## Actin cytoskeleton-regulatory complex protein SLA1 (CTHT_0003190), Chaetomium thermophilum [G0RZJ6]

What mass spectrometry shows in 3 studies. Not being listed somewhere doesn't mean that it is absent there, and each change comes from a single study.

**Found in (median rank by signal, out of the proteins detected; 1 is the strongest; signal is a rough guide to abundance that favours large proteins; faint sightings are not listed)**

- mycelium	no. 440 of 3700 (1 study)
- cultured cells	no. 1900 of 5000 (1 study)

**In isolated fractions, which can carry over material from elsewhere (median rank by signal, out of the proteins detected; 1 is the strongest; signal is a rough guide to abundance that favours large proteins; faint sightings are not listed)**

- cultured cells, high-molecular-weight SEC fractions	no. 770 of 3000 (1 study)